Tbc1d10c Carabin in Mus musculus [Q8C9V1]

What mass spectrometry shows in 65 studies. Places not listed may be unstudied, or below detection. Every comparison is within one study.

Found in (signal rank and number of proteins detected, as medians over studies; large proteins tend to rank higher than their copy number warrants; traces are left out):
* naive CD4+ T cells	no. 1100 of 3800 (3 studies, 340 to 1600)
* γδT17 cells	no. 1400 of 6100 (1 study)
* cytotoxic T cells	no. 1500 of 6600 (5 studies, 1200 to 1800)
* spleen B cells	no. 1500 of 5900 (2 studies, 1200 to 1700)
* femur	no. 1800 of 6200 (1 study)
* cortex	no. 1100 of 2500 (1 study)
* natural killer cells	no. 1600 of 4600 (2 studies, 1300 to 1900)
* induced regulatory T cells	no. 1500 of 3800 (1 study)
* activated CD4+ T cells	no. 1700 of 4600 (2 studies, 1300 to 2200)
* thymus	no. 2200 of 7800 (3 studies, 1900 to 3400)
* naive CD8+ T cells	no. 1800 of 4700 (2 studies, 1500 to 2000)
* CD8+ T cells	no. 2200 of 6600 (13 studies, middle half 1600 to 2600)
* activated B cells	no. 2400 of 7800 (2 studies, 1700 to 3100)
* T cells	no. 2200 of 6100 (3 studies, 1600 to 2300)
* B cells	no. 2200 of 6000 (3 studies, 1400 to 3900)
* pelvis	no. 2200 of 6100 (1 study)
* CD4+ T cells	no. 2500 of 7100 (7 studies, 1100 to 2800)
* T-cell blasts	no. 1900 of 4100 (1 study)
* marginal zone B cells	no. 2100 of 4900 (1 study)
* splenic marginal zone B cells	no. 2100 of 4900 (1 study)
* spleen	no. 2800 of 8100 (7 studies, 1600 to 3600)
* Th2 cells	no. 2900 of 7200 (2 studies, 2300 to 3500)
* bone marrow neutrophils	no. 2200 of 4100 (2 studies, 2000 to 2400)
* blood basophils	no. 2100 of 3700 (1 study)
* forearm bone	no. 2800 of 6400 (1 study)
* lymph node T cells	no. 3200 of 7000 (1 study)
* blood myeloid cells	no. 3200 of 6000 (1 study)
* calvaria	no. 2900 of 4600 (1 study)
* blood progenitor cells	no. 5700 of 8300 (1 study)

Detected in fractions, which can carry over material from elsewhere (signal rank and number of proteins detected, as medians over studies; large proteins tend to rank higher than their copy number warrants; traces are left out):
* T-cell blasts, T-cell immunological synaptosomes	no. 210 of 3300 (1 study)
* T-cell blasts, exosomes	no. 570 of 3100 (1 study)

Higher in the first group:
* leukemia with heterozygous mutant IL7R vs control pro/pre-B cells — sorted CD45-intermediate B220-intermediate IgM-negative pro- and pre-B cell precursors from bone marrow of mice — 1.9× (n=3)
* leukemia with homozygous mutant IL7R vs control pro/pre-B cells — sorted CD45-intermediate B220-intermediate IgM-negative pro- and pre-B cell precursors from bone marrow of mice — 1.8× (n=3)
* DSS colitis day 10 vs healthy — decellularized extracellular matrix of colon from mice — 2.5× (n=5)
* DSS colitis day 38 vs healthy — decellularized extracellular matrix of colon from mice — 2.8× (n=5)
* DSS colitis day 80 vs healthy — decellularized extracellular matrix of colon from mice — 2.8× (n=5)
* 4 weeks vs 1 week of age — spleen of C57BL/6J mice — 4.1× (n=10)

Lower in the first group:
* LPS + IL-4 stimulation vs naive — primary B cells from mouse lymph nodes, activated in culture — 3.4× (n=3)
* activated vs naive — primary B cells from mouse lymph nodes — 5.8× (n=3)
* LPS and IL-4 (24 h) vs naive — CD19+ B cells sorted from lymph nodes of adult C57BL/6 mice — 3× (n=3)
* anti-CD40 + IL-4 (40 h) vs naive — B cells purified from lymph nodes of adult C57BL/6 mice — 3.5× (n=3)
* anti-IgM (40 h) vs naive — B cells purified from lymph nodes of adult C57BL/6 mice — 3× (n=3)
* anti-IgM + anti-CD40 (40 h) vs naive — B cells purified from lymph nodes of adult C57BL/6 mice — 4.6× (n=3)
* anti-IgM + anti-CD40 + IL-4 (40 h) vs naive — B cells purified from lymph nodes of adult C57BL/6 mice — 5.9× (n=3)
* anti-IgM + IL-4 (40 h) vs naive — B cells purified from lymph nodes of adult C57BL/6 mice — 4× (n=3)
* CD3/CD28 activation for 24 h vs non-stimulated, empty vector — primary CD4+ T cells from mice transduced with an empty vector — 2.4× (n=4)
* CD3/CD28 activation for 48 h vs non-stimulated, empty vector — primary CD4+ T cells from mice transduced with an empty vector — 2.9× (n=4)
* CD3/CD28 stimulation for 48 h vs not stimulated, Foxk1 knockout — CD8+ T cells from wild-type mice — 3.9× (n=4)
* Slc6a6 (TauT) knockout vs wild type — Lin-negative leukemia stem cells sorted from spleens of leukemic mice — 2.2× (n=5)
* IgE and IL-4 vs untreated — cultured primary mouse mast cells — 2.1× (n=4)
* IL-4 and IL-33 vs untreated — cultured primary mouse mast cells — 2× (n=4)
* IgE, IL-4 and IL-33 vs untreated — cultured primary mouse mast cells — 3.5× (n=4)
* 24 h activation with anti-CD3/CD28 vs resting, young mice — naive CD4+ T cells purified from spleens of mice — 2.2× (n=3)
* IL-1β and IL-23 (psoriatic) vs IL-7 alone (homeostatic) — in vitro-expanded IL-17-producing γδ T cells from mouse lymph nodes — 1.5× (n=12)

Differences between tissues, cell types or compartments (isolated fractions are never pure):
* TIS vs parental cell lysate — Mus musculus T-cell blasts — 44× higher (n=3)
* exosomes vs parental cell lysate — Mus musculus T-cell blasts — 15× higher (n=3)
* TIS vs parental cell lysate — Mus musculus T-cell blasts — 34× higher (n=3)
* exosomes vs parental cell lysate — Mus musculus T-cell blasts — 4.4× higher (n=3)
* CD8+ vs CD4+ T-cell blast lysate — Mus musculus T-cell blasts — 1.8× higher (n=3)